nxf2 (Nuclear RNA export factor 2), Drosophila melanogaster

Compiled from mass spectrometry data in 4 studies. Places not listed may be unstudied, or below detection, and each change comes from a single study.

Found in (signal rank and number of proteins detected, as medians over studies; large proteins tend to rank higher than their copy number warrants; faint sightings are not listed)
S2R+ cells: rank 2800 of 4200 (1 study)

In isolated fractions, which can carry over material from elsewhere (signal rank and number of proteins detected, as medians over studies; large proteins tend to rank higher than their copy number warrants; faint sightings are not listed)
embryo, nucleus: rank 1000 of 3600 (1 study)

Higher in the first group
wing imaginal discs of third-instar larvae of Drosophila melanogaster | RpS3 heterozygous mutant vs wild type | 1.6× (n=3)

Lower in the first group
wing imaginal discs of third-instar larvae of Drosophila melanogaster | additional heterozygous Xrp1 M2-73 mutation vs RpS3 heterozygous mutant alone | 1.5× (n=3)

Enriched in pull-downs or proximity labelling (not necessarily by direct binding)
anti-HA pull-downs from Drosophila melanogaster | Panx-HA pull-down vs untagged control | 110× (n=2)
anti-HA pull-downs from Drosophila melanogaster | Nxf2-HA pull-down vs untagged control | 240× (n=2)